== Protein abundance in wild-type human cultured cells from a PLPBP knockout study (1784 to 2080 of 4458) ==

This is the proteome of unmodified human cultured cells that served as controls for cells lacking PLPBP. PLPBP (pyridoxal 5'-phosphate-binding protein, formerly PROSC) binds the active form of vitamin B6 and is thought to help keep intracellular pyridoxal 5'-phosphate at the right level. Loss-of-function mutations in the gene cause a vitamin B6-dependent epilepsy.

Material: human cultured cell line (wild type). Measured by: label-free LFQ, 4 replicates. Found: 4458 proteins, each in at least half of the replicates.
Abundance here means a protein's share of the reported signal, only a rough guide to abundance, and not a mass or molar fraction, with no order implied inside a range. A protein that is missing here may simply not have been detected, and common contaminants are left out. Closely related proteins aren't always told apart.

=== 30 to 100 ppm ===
gene	protein
AAR2	Protein AAR2 homolog
ABHD14B	Putative protein-lysine deacylase ABHD14B
ACAA1	3-ketoacyl-CoA thiolase, peroxisomal
ACOT13	Acyl-coenzyme A thioesterase 13
ACOT9	Acyl-coenzyme A thioesterase 9, mitochondrial
ACTL6A	Actin-like protein 6A
ACTR1B	Beta-centractin
ADD3	Gamma-adducin
AK3	GTP:AMP phosphotransferase AK3, mitochondrial
ALG5	Dolichyl-phosphate beta-glucosyltransferase
ANKRD17	Ankyrin repeat domain-containing protein 17
ARFGAP1	ADP-ribosylation factor GTPase-activating protein 1
ARFIP2	Arfaptin-2
ARHGEF2	Rho guanine nucleotide exchange factor 2
ARL1	ADP-ribosylation factor-like protein 1
ARL2	ADP-ribosylation factor-like protein 2
ARMC6	Armadillo repeat-containing protein 6
ARPC5L	Actin-related protein 2/3 complex subunit 5-like protein
ATP13A1	Endoplasmic reticulum transmembrane helix translocase
ATP6V1E1	V-type proton ATPase subunit E 1
ATPAF1	ATP synthase mitochondrial F1 complex assembly factor 1
BCL2L13	Bcl-2-like protein 13
BCS1L	Mitochondrial chaperone BCS1
BICD2	Protein bicaudal D homolog 2
BIRC6	Dual E2 ubiquitin-conjugating enzyme/E3 ubiquitin-protein ligase BIRC6
BTAF1	TATA-binding protein-associated factor 172
CAMK2G	Calcium/calmodulin-dependent protein kinase type II subunit gamma
CAPZA2	F-actin-capping protein subunit alpha-2
CBFB	Core-binding factor subunit beta
CCDC22	Coiled-coil domain-containing protein 22
CCDC43	Coiled-coil domain-containing protein 43
CDC123	Translation initiation factor eIF2 assembly protein
CDC27	Cell division cycle protein 27 homolog
CDK11B	Cyclin-dependent kinase 11B
CETN2	Centrin-2
CFAP20	Cilia- and flagella-associated protein 20
CFAP298	Cilia- and flagella-associated protein 298
CIP2A	Protein CIP2A
CIRBP	Cold-inducible RNA-binding protein
CISD2	CDGSH iron-sulfur domain-containing protein 2
CLASP2	CLIP-associating protein 1
COA3	Cytochrome c oxidase assembly factor 3 homolog, mitochondrial
COMMD3-BMI1	Polycomb complex protein BMI-1
COTL1	Coactosin-like protein
CREBBP	CREB-binding protein
CSNK1A1	Casein kinase I isoform alpha
CSRP2	Cysteine and glycine-rich protein 2
CTR9	RNA polymerase-associated protein CTR9 homolog
CTSA	Lysosomal protective protein
CTSB	Cathepsin B
CYB5R1	NADH-cytochrome b5 reductase 1
DCAKD	Dephospho-CoA kinase domain-containing protein
DCPS	m7GpppX diphosphatase
DDX23	Probable ATP-dependent RNA helicase DDX23
DDX41	Probable ATP-dependent RNA helicase DDX41
DHCR24	Delta(24)-sterol reductase
DHRS7	Dehydrogenase/reductase SDR family member 7
DHRS7B	Dehydrogenase/reductase SDR family member 7B
DHTKD1	2-oxoadipate dehydrogenase complex component E1
DHX29	ATP-dependent RNA helicase DHX29
DHX38	Pre-mRNA-splicing factor ATP-dependent RNA helicase PRP16
DNAJC3	DnaJ homolog subfamily C member 3
DPP9	Dipeptidyl peptidase 9
DPYSL4	Dihydropyrimidinase-related protein 4
DR1	Protein Dr1
DRAP1	Dr1-associated corepressor
DUS3L	tRNA-dihydrouridine(47) synthase [NAD(P)(+)]-like
EHBP1	EH domain-binding protein 1
EIF4E2	Eukaryotic translation initiation factor 4E type 2
ELMOD2	ELMO domain-containing protein 2
ELP2	Elongator complex protein 2
ENO2	Gamma-enolase
ERAL1	GTPase Era, mitochondrial
ERC1	ELKS/Rab6-interacting/CAST family member 1
ETFDH	Electron transfer flavoprotein-ubiquinone oxidoreductase, mitochondrial
EXOC2	Exocyst complex component 2
EXOSC2	Exosome complex component RRP4
EXOSC3	Exosome complex component RRP40
FAF1	FAS-associated factor 1
FAHD1	Oxaloacetate tautomerase FAHD1, mitochondrial
FBXO22	F-box only protein 22
FDFT1	Squalene synthase
FXR1	RNA-binding protein FXR1
GATAD2A	Transcriptional repressor p66-alpha
GCC2	GRIP and coiled-coil domain-containing protein 2
GCSH	Glycine cleavage system H protein, mitochondrial
GDPD1	Lysophospholipase D GDPD1
GID8	Glucose-induced degradation protein 8 homolog
GIPC1	PDZ domain-containing protein GIPC1
GLB1	Beta-galactosidase
GLDC	Glycine dehydrogenase (decarboxylating), mitochondrial
GLMN	Glomulin
GMDS	GDP-mannose 4,6 dehydratase
GMFB	Glia maturation factor beta
GMNN	Geminin
GOLGA2	Golgin subfamily A member 2
GOLGA3	Golgin subfamily A member 3
GSTZ1	Maleylacetoacetate isomerase
GTF3C4	General transcription factor 3C polypeptide 4
GTF3C5	General transcription factor 3C polypeptide 5
GTPBP4	GTP-binding protein 4
GUK1	Guanylate kinase
H3BN98	40S ribosomal protein S15a
HCCS	Holocytochrome c-type synthase
HM13	Signal peptide peptidase
HMBS	Porphobilinogen deaminase
HNRNPH3	Heterogeneous nuclear ribonucleoprotein H3
HPF1	Histone PARylation factor 1
HSD17B11	Estradiol 17-beta-dehydrogenase 11
IBA57	Iron-sulfur cluster assembly factor IBA57, mitochondrial
IGBP1	Immunoglobulin-binding protein 1
IGF2BP2	Insulin-like growth factor 2 mRNA-binding protein 2
IK	Protein Red
IMPA1	Inositol monophosphatase 1
IST1	IST1 homolog
ITPA	Inosine triphosphate pyrophosphatase
JMJD6	Bifunctional arginine demethylase and lysyl-hydroxylase JMJD6
KIF2A	Kinesin-like protein KIF2A
KIF2C	Kinesin-like protein KIF2C
L2HGDH	L-2-hydroxyglutarate dehydrogenase, mitochondrial
LARP7	La-related protein 7
LASP1	LIM and SH3 domain protein 1
LIG3	DNA ligase 3
LMNB2	Lamin-B2
LPCAT1	Lysophosphatidylcholine acyltransferase 1
LRRFIP1	Leucine-rich repeat flightless-interacting protein 1
LSM1	U6 snRNA-associated Sm-like protein LSm1
LSM5	U6 snRNA-associated Sm-like protein LSm5
LSS	Lanosterol synthase
LTN1	E3 ubiquitin-protein ligase listerin
LYPLAL1	Lysophospholipase-like protein 1
LYRM7	Complex III assembly factor LYRM7
MAD1L1	Mitotic spindle assembly checkpoint protein MAD1
MAEA	E3 ubiquitin-protein transferase MAEA
MAGED4	Melanoma-associated antigen D4
MAGT1	Dolichyl-diphosphooligosaccharide--protein glycosyltransferase subunit MAGT1
MAN2B1	Lysosomal alpha-mannosidase
MAP1S	Microtubule-associated protein 1S
MAPK14	Mitogen-activated protein kinase 14
MAZ	Myc-associated zinc finger protein
MBD3	Methyl-CpG-binding domain protein 3
MEMO1	Protein MEMO1
MEPCE	7SK snRNA methylphosphate capping enzyme
MIPEP	Mitochondrial intermediate peptidase
MIX23	Protein MIX23
MMGT1	ER membrane protein complex subunit 5
MORF4L1	Mortality factor 4-like protein 1
MPC2	Mitochondrial pyruvate carrier 2
MRPL14	Large ribosomal subunit protein uL14m
MRPL22	Large ribosomal subunit protein uL22m
MRPL23	Large ribosomal subunit protein uL23m
MRPL24	Large ribosomal subunit protein uL24m
MRPL38	Large ribosomal subunit protein mL38
MRPL43	Large ribosomal subunit protein mL43
MRPL58	Large ribosomal subunit protein mL62
MRPL9	Large ribosomal subunit protein bL9m
MRTO4	mRNA turnover protein 4 homolog
MTX1	Metaxin-1
MYH14	Myosin-14
NADK2	NAD kinase 2, mitochondrial
NCSTN	Nicastrin
NDC80	Kinetochore protein NDC80 homolog
NDUFA6	NADH dehydrogenase [ubiquinone] 1 alpha subcomplex subunit 6
NDUFA7	NADH dehydrogenase [ubiquinone] 1 alpha subcomplex subunit 7
NDUFB8	NADH dehydrogenase [ubiquinone] 1 beta subcomplex subunit 8, mitochondrial
NDUFS7	NADH dehydrogenase [ubiquinone] iron-sulfur protein 7, mitochondrial
NDUFV2	NADH dehydrogenase [ubiquinone] flavoprotein 2, mitochondrial
NELFA	Negative elongation factor A
NFS1	Cysteine desulfurase
NFU1	NFU1 iron-sulfur cluster scaffold homolog, mitochondrial
NOLC1	Nucleolar and coiled-body phosphoprotein 1
NPC1	NPC intracellular cholesterol transporter 1
NRBP1	Nuclear receptor-binding protein
NUB1	NEDD8 ultimate buster 1
NUBP2	Cytosolic Fe-S cluster assembly factor NUBP2
NUDCD1	NudC domain-containing protein 1
NUDCD2	NudC domain-containing protein 2
NUDT19	Acyl-coenzyme A diphosphatase NUDT19
NUFIP2	FMR1-interacting protein NUFIP2
NUP214	Nuclear pore complex protein Nup214
NXN	Nucleoredoxin
OCRL	Inositol polyphosphate 5-phosphatase OCRL
ORC4	Origin recognition complex subunit 4
OSBPL11	Oxysterol-binding protein-related protein 11
OSGEP	tRNA N6-adenosine threonylcarbamoyltransferase
OSTF1	Osteoclast-stimulating factor 1
OXSR1	Serine/threonine-protein kinase OSR1
PAPSS1	Bifunctional 3'-phosphoadenosine 5'-phosphosulfate synthase 1
PDCL3	Phosducin-like protein 3
PDS5B	Sister chromatid cohesion protein PDS5 homolog B
PELO	Protein pelota homolog
PEX19	Peroxisomal biogenesis factor 19
PFDN4	Prefoldin subunit 4
PGP	Glycerol-3-phosphate phosphatase
PHF6	PHD finger protein 6
PIGS	GPI-anchor transamidase component PIGS
PLD3	5'-3' exonuclease PLD3
PLS1	Plastin-1
POGLUT3	Protein O-glucosyltransferase 3
POLA2	DNA polymerase alpha subunit B
POLDIP3	Polymerase delta-interacting protein 3
POLR2A	DNA-directed RNA polymerase II subunit RPB1
POLR2E	DNA-directed RNA polymerases I, II, and III subunit RPABC1
PON2	Serum paraoxonase/arylesterase 2
PPFIA1	Liprin-alpha-1
PPP2R1B	Serine/threonine-protein phosphatase 2A 65 kDa regulatory subunit A beta isoform
PPP4R3A	Serine/threonine-protein phosphatase 4 regulatory subunit 3A
PPP6C	Serine/threonine-protein phosphatase 6 catalytic subunit
PRCC	Proline-rich protein PRCC
PREB	Guanine nucleotide-exchange factor SEC12
PRIM1	DNA primase small subunit
PRPF3	U4/U6 small nuclear ribonucleoprotein Prp3
PRPF40A	Pre-mRNA-processing factor 40 homolog A
PRPF6	Pre-mRNA-processing factor 6
PRRC1	Protein PRRC1
PSME4	Proteasome activator complex subunit 4
PSMG2	Proteasome assembly chaperone 2
PTPRF	Receptor-type tyrosine-protein phosphatase F
PUS1	Pseudouridylate synthase 1 homolog
QDPR	Dihydropteridine reductase
QRICH1	Transcriptional regulator QRICH1
RAB18	Ras-related protein Rab-18
RAB5A	Ras-related protein Rab-5A
RABGAP1	Rab GTPase-activating protein 1
RABGGTB	Geranylgeranyl transferase type-2 subunit beta
RAE1	mRNA export factor RAE1
RANBP9	Ran-binding protein 9
RBM17	Splicing factor 45
REEP5	Receptor expression-enhancing protein 5
RELA	Transcription factor p65
RHEB	GTP-binding protein Rheb
RIOX2	Ribosomal oxygenase 2
ROCK2	Rho-associated protein kinase 2
RPIA	Ribose-5-phosphate isomerase
RPL22L1	Ribosomal protein eL22-like
RPL37A	Large ribosomal subunit protein eL43
RPP30	Ribonuclease P protein subunit p30
RPRD1B	Regulation of nuclear pre-mRNA domain-containing protein 1B
RPS29	Small ribosomal subunit protein uS14
RRAGA/RRAGB	Ras-related GTP-binding protein A
RWDD1	RWD domain-containing protein 1
SARS2	Serine--tRNA ligase, mitochondrial
SCAMP1	Secretory carrier-associated membrane protein 1
SCAMP2	Secretory carrier-associated membrane protein 2
SCCPDH	Saccharopine dehydrogenase-like oxidoreductase
SDF4	45 kDa calcium-binding protein
SF3B6	Splicing factor 3B subunit 6
SHMT1	Serine hydroxymethyltransferase, cytosolic
SLC12A2	Solute carrier family 12 member 2
SLC25A22	Mitochondrial glutamate carrier 1
SLC27A4	Long-chain fatty acid transport protein 4
SLC3A2	Amino acid transporter heavy chain SLC3A2
SLC4A1AP	Kanadaptin
SMNDC1	Survival of motor neuron-related-splicing factor 30
SNCA	Alpha-synuclein
SPTLC1	Serine palmitoyltransferase 1
SRSF6	Serine/arginine-rich splicing factor 6
STAM	Signal transducing adapter molecule 1
STRN3	Striatin-3
STT3B	Dolichyl-diphosphooligosaccharide--protein glycosyltransferase subunit STT3B
STXBP2	Syntaxin-binding protein 2
SUGP1	SURP and G-patch domain-containing protein 1
SUPV3L1	ATP-dependent RNA helicase SUPV3L1, mitochondrial
SWAP70	Switch-associated protein 70
TAMM41	Phosphatidate cytidylyltransferase, mitochondrial
TBC1D13	TBC1 domain family member 13
TBC1D15	TBC1 domain family member 15
TBL2	Transducin beta-like protein 2
TCAF1	TRPM8 channel-associated factor 1
THOC2	THO complex subunit 2
TKFC	Triokinase/FMN cyclase
TMED7	Transmembrane emp24 domain-containing protein 7
TMEM14C	Transmembrane protein 14C
TMEM205	Transmembrane protein 205
TMEM256	Transmembrane protein 256
TMEM33	Transmembrane protein 33
TMX3	Protein disulfide-isomerase TMX3
TP53	Cellular tumor antigen p53
TPM1	Tropomyosin alpha-1 chain
TRAPPC3	Trafficking protein particle complex subunit 3
TRMT1L	tRNA (guanine(27)-N(2))-dimethyltransferase
TXNRD2	thioredoxin-disulfide reductase (NADPH)
TYMS	Thymidylate synthase
UBAP2	Ubiquitin-associated protein 2
UBE2V1	Ubiquitin-conjugating enzyme E2 variant 1
UBE2Z	Ubiquitin-conjugating enzyme E2 Z
UBQLN4	Ubiquilin-4
USP22	Ubiquitin carboxyl-terminal hydrolase 22
USP24	Ubiquitin carboxyl-terminal hydrolase 24
WASHC2A/WASHC2C	WASH complex subunit 2A
WASHC4	WASH complex subunit 4
WBP11	WW domain-binding protein 11
WRNIP1	ATPase WRNIP1
XPNPEP3	Xaa-Pro aminopeptidase 3
YTHDF3	YTH domain-containing family protein 3
ZNF207	BUB3-interacting and GLEBS motif-containing protein ZNF207
ZNF503	Zinc finger protein 503